Title: Polyadenylate-binding protein 2, putative (PF3D7_0923900), Plasmodium falciparum

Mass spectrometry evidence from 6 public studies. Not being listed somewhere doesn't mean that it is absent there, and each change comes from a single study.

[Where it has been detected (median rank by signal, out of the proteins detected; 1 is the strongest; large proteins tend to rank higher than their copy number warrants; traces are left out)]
• gametocytes; no. 96 of 4300 (1 study)
• asexual blood stage (Plasmodium falciparum with Homo sapiens); no. 240 of 5900 (1 study)
• cultured cells; no. 220 of 3800 (2 studies, 200 to 240)
• cultured cells (Plasmodium falciparum with Homo sapiens); no. 280 of 2500 (1 study)
• stage V gametocytes; no. 490 of 2300 (1 study)

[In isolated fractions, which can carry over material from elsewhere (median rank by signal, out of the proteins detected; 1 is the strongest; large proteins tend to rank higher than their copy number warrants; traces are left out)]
• gametocytes, 35-45% sucrose fraction; no. 410 of 1700 (1 study)
• gametocytes, 45-60% sucrose fraction; no. 430 of 1700 (1 study)
• gametocytes, 25-35% sucrose fraction; no. 460 of 1600 (1 study)